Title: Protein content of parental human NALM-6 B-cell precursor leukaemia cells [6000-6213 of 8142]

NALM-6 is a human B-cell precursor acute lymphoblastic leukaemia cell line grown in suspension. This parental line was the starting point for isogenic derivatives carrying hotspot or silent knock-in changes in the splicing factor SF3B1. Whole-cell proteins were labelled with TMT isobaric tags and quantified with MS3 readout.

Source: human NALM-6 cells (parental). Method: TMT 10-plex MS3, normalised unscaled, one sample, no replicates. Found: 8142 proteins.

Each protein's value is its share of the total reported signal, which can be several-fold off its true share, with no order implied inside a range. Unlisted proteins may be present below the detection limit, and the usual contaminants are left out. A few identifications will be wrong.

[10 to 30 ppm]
ABCG1 (ATP-binding cassette sub-family G member 1); ACP6 (Lysophosphatidic acid phosphatase type 6); ADIPOR1 (Adiponectin receptor protein 1); AEBP2 (Zinc finger protein AEBP2); AGRN (Agrin); AKAP10 (A-kinase anchor protein 10, mitochondrial); AL360181.3; ALAS1 (5-aminolevulinate synthase, non-specific, mitochondrial); ANKRD26 (Ankyrin repeat domain-containing protein 26).
AP1AR (AP-1 complex-associated regulatory protein); AP1S2 (AP-1 complex subunit sigma-2); AP5B1 (AP-5 complex subunit beta-1); APC (Adenomatous polyposis coli protein); APEX2 (DNA-(apurinic or apyrimidinic site) endonuclease 2); APPBP2 (Amyloid protein-binding protein 2); ARL5A (ADP-ribosylation factor-like protein 5A); ARSB (Arylsulfatase B); ARV1 (Protein ARV1).
ASAP2 (Arf-GAP with SH3 domain, ANK repeat and PH domain-containing protein 2); ATAT1 (Alpha-tubulin N-acetyltransferase 1); ATP23 (Mitochondrial inner membrane protease ATP23 homolog); BAG3 (BAG family molecular chaperone regulator 3); BORCS7-ASMT (BORCS7-ASMT readthrough (NMD candidate)); BRMS1L (Breast cancer metastasis-suppressor 1-like protein); BTN3A3 (Butyrophilin subfamily 3 member A3); C19orf66 (chromosome 19 open reading frame 66); C5orf30 (chromosome 5 open reading frame 30).
C8orf59 (chromosome 8 open reading frame 59); CBLB (E3 ubiquitin-protein ligase CBL-B); CCDC138 (Coiled-coil domain-containing protein 138); CCPG1 (Cell cycle progression protein 1); CD151 (CD151 antigen); CDC42EP4 (Cdc42 effector protein 4); CENPT (Centromere protein T); CEP120 (Centrosomal protein of 120 kDa); CEP85L (Centrosomal protein of 85 kDa-like).
CHKB (Choline/ethanolamine kinase); CHPF2 (Chondroitin sulfate glucuronyltransferase); CHST12 (Carbohydrate sulfotransferase 12); COL9A3 (Collagen alpha-3(IX) chain); COX20 (Cytochrome c oxidase assembly protein COX20, mitochondrial); DAG1 (Dystroglycan 1); DBF4 (Protein DBF4 homolog A); DCUN1D3 (DCN1-like protein 3); DESI1 (Desumoylating isopeptidase 1).
DHDDS (Dehydrodolichyl diphosphate synthase complex subunit DHDDS); DHRS1 (Dehydrogenase/reductase SDR family member 1); DHRS2 (Dehydrogenase/reductase SDR family member 2, mitochondrial); DNAAF2 (Protein kintoun); DPM3 (Dolichol-phosphate mannosyltransferase subunit 3); DTWD1 (tRNA-uridine aminocarboxypropyltransferase 1); DVL3 (Segment polarity protein dishevelled homolog DVL-3); DXO (Decapping and exoribonuclease protein); E2F1 (Transcription factor E2F1).
EHD2 (EH domain-containing protein 2); EI24 (Etoposide-induced protein 2.4 homolog); ELFN2 (Protein phosphatase 1 regulatory subunit 29); ELK1 (ETS domain-containing protein Elk-1); ELMOD2 (ELMO domain-containing protein 2); EMC6 (ER membrane protein complex subunit 6); EXOC3L2 (Exocyst complex component 3-like protein 2); EXTL3 (Exostosin-like 3); FAM234B (Protein FAM234B).
FANCL (E3 ubiquitin-protein ligase FANCL); FBRS (Probable fibrosin-1); FBXO11 (F-box only protein 11); FBXO18 (F-box protein, helicase, 18); FBXO6 (F-box only protein 6); FBXW2 (F-box/WD repeat-containing protein 2); FHL2 (Four and a half LIM domains protein 2); FKBP7 (Peptidyl-prolyl cis-trans isomerase FKBP7); FNIP1 (Folliculin-interacting protein 1).
FOXO3 (Forkhead box protein O3); FUCA2 (Plasma alpha-L-fucosidase); G6PC3 (Glucose-6-phosphatase 3); GAGE12F (G antigen 12F); GGNBP2 (Gametogenetin-binding protein 2); GID4 (Glucose-induced degradation protein 4 homolog); GMPR (GMP reductase 1); GPM6B (Neuronal membrane glycoprotein M6-b); GRAMD1B (Protein Aster-B).
GSKIP (GSK3B-interacting protein); GTF3C6 (General transcription factor 3C polypeptide 6); H6PD (GDH/6PGL endoplasmic bifunctional protein); HEATR5A (HEAT repeat-containing protein 5A); HERC3 (Probable E3 ubiquitin-protein ligase HERC3); HMGCR (3-hydroxy-3-methylglutaryl-coenzyme A reductase); HSBP1 (Heat shock factor-binding protein 1); HSPA2 (Heat shock-related 70 kDa protein 2); ID3 (DNA-binding protein inhibitor ID-3).
IFIH1 (Interferon-induced helicase C domain-containing protein 1); IL1RAP (Interleukin-1 receptor accessory protein); JADE2 (E3 ubiquitin-protein ligase Jade-2); JUNB (Transcription factor JunB); KCTD17 (BTB/POZ domain-containing protein KCTD17); KIAA0355; KIT (Mast/stem cell growth factor receptor Kit); LETMD1 (LETM1 domain-containing protein 1); LRRC41 (Leucine-rich repeat-containing protein 41).
LRRFIP1 (Leucine-rich repeat flightless-interacting protein 1); LSR (Lipolysis-stimulated lipoprotein receptor); MACF1 (microtubule-actin crosslinking factor 1); MAF1 (Repressor of RNA polymerase III transcription MAF1 homolog); MBNL3 (Muscleblind-like protein 3); MBP (Myelin basic protein); MED26 (Mediator of RNA polymerase II transcription subunit 26); METTL21A (Protein N-lysine methyltransferase METTL21A); METTL8 (tRNA N(3)-cytidine methyltransferase METTL8, mitochondrial).
MNT (Max-binding protein MNT); MOB2 (MOB kinase activator 2); MRFAP1 (MORF4 family-associated protein 1); MRPL20 (Large ribosomal subunit protein bL20m); MRPL27 (Large ribosomal subunit protein bL27m); MTFMT (Methionyl-tRNA formyltransferase, mitochondrial); MYO10 (Unconventional myosin-X); NAAA (N-acylethanolamine-hydrolyzing acid amidase); NAB1 (NGFI-A-binding protein 1).
NARFL (nuclear prelamin A recognition factor like); NDOR1 (NADPH-dependent diflavin oxidoreductase 1); NDUFB3 (NADH dehydrogenase [ubiquinone] 1 beta subcomplex subunit 3); NEK2 (Serine/threonine-protein kinase Nek2); NHLRC3 (NHL repeat-containing protein 3); NPL (N-acetylneuraminate lyase); NR2C2AP (Nuclear receptor 2C2-associated protein); NR2F6 (Nuclear receptor subfamily 2 group F member 6); NT5C (5'(3')-deoxyribonucleotidase, cytosolic type).
NTAN1 (Protein N-terminal asparagine amidohydrolase); NXT1 (NTF2-related export protein 1); OGFOD2 (2-oxoglutarate and iron-dependent oxygenase domain-containing protein 2); ORMDL2 (ORM1-like protein 2); PDE7A (High affinity 3',5'-cyclic-AMP phosphodiesterase 7A); PDSS1 (All trans-polyprenyl-diphosphate synthase PDSS1); PET100 (Protein PET100 homolog, mitochondrial); PHKA1 (Phosphorylase b kinase regulatory subunit alpha, skeletal muscle isoform); PLCL2 (Inactive phospholipase C-like protein 2).
PLEKHO2 (Pleckstrin homology domain-containing family O member 2); PLXNC1 (Plexin-C1); POMK (Protein O-mannose kinase); PPP1R35 (Protein phosphatase 1 regulatory subunit 35); PRKD3 (Serine/threonine-protein kinase D3); PRKX (cAMP-dependent protein kinase catalytic subunit PRKX); PSD4 (PH and SEC7 domain-containing protein 4); PTGS1 (Prostaglandin G/H synthase 1); RAB20 (Ras-related protein Rab-20).
RAB2B (Ras-related protein Rab-2B); RAB3IL1 (Guanine nucleotide exchange factor for Rab-3A); RABIF (Guanine nucleotide exchange factor MSS4); RAD54B (DNA repair and recombination protein RAD54B); RAP1GAP (Rap1 GTPase-activating protein 1); RCAN1 (Calcipressin-1); RCBTB1 (RCC1 and BTB domain-containing protein 1); RFT1 (Man(5)GlcNAc(2)-PP-dolichol translocation protein RFT1); RNASEK-C17orf49 (RNASEK-C17orf49 readthrough).
RNF126 (E3 ubiquitin-protein ligase RNF126); RNF14 (E3 ubiquitin-protein ligase RNF14); RNF167 (E3 ubiquitin-protein ligase RNF167); S100A6 (Protein S100-A6); S100A8 (Protein S100-A8); SAV1 (Protein salvador homolog 1); SCG3 (Secretogranin-3); SDSL (Serine dehydratase-like); SENP5 (Sentrin-specific protease 5).
SEPHS2 (Selenide, water dikinase 2); SESTD1 (SEC14 domain and spectrin repeat-containing protein 1); SLC16A10 (Monocarboxylate transporter 10); SLC25A17 (Peroxisomal membrane protein PMP34); SLC39A14 (Metal cation symporter ZIP14); SLC39A6 (Zinc transporter ZIP6); SLC39A8 (Metal cation symporter ZIP8); SMPD2 (Sphingomyelin phosphodiesterase 2); SNX14 (Sorting nexin-14).
SNX33 (Sorting nexin-33); SRGAP3 (SLIT-ROBO Rho GTPase-activating protein 3); STK19 (serine/threonine kinase 19); STXBP4 (Syntaxin-binding protein 4); SUFU (Suppressor of fused homolog); SUOX (Sulfite oxidase, mitochondrial); SUPT20H (Transcription factor SPT20 homolog); SV2A (Synaptic vesicle glycoprotein 2A); TAF10 (Transcription initiation factor TFIID subunit 10).
TANGO2 (Transport and Golgi organization protein 2 homolog); TARBP2 (RISC-loading complex subunit TARBP2); TARSL2 (threonyl-tRNA synthetase like 2); TBC1D14 (TBC1 domain family member 14); TBC1D20 (TBC1 domain family member 20); TBC1D22B (TBC1 domain family member 22B); TCAF2 (TRPM8 channel-associated factor 2); TEDC2 (Tubulin epsilon and delta complex protein 2); TIMM10B (Mitochondrial import inner membrane translocase subunit Tim10 B).
TMCO4 (Transmembrane and coiled-coil domain-containing protein 4); TMEM41A (Transmembrane protein 41A); TMEM87B (Transmembrane protein 87B); TMEM9 (Proton-transporting V-type ATPase complex assembly regulator TMEM9); TRIM3 (Tripartite motif-containing protein 3); TRMT11 (tRNA (guanine(10)-N(2))-methyltransferase TRMT11); TSC22D2 (TSC22 domain family protein 2); UBE2B (Ubiquitin-conjugating enzyme E2 B); UBE2H (Ubiquitin-conjugating enzyme E2 H).
WASL (Actin nucleation-promoting factor WASL); WWC3 (Protein WWC3); YIPF3 (Protein YIPF3); ZBTB34 (Zinc finger and BTB domain-containing protein 34); ZBTB7A (Zinc finger and BTB domain-containing protein 7A); ZDHHC17 (Palmitoyltransferase ZDHHC17); ZFP1 (Zinc finger protein 1 homolog); ZFPL1 (Zinc finger protein-like 1); ZFPM1 (Zinc finger protein ZFPM1).
ZFYVE21 (Zinc finger FYVE domain-containing protein 21); ZFYVE9 (Zinc finger FYVE domain-containing protein 9); ZNF121 (Zinc finger protein 121); ZNF277 (Zinc finger protein 277); ZNF512B (Zinc finger protein 512B); ZNF581 (Zinc finger protein 581); ZNF771 (Zinc finger protein 771).